MLT1 (Multiple drug resistance-associated protein-like transporter 1), Candida albicans

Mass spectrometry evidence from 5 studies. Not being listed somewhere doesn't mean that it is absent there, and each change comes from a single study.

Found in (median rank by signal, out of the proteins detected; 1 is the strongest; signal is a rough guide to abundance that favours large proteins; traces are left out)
bone marrow-derived macrophages (Mus musculus with Candida albicans): rank 1800 of 9300 (1 study)
cultured cells: rank 1200 of 3600 (3 studies, 1000 to 1200)

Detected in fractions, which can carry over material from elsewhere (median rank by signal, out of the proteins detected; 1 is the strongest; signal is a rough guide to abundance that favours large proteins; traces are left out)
cultured cells, mitochondria: rank 53 of 2000 (1 study)